RRM domain-containing protein (A0A0D9QYV0) in Chlorocebus sabaeus

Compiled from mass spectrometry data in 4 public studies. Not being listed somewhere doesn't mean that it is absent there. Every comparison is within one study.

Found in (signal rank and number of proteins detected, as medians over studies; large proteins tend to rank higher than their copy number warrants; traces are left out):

* COS-7 cells: #1400 of 7900 (1 study)
* Vero E6 cells: #1700 of 5100 (2 studies, 940 to 2400)
* Vero E6 cells (Chlorocebus sabaeus with Severe acute respiratory syndrome coronavirus 2): #1900 of 4400 (3 studies, 880 to 2200)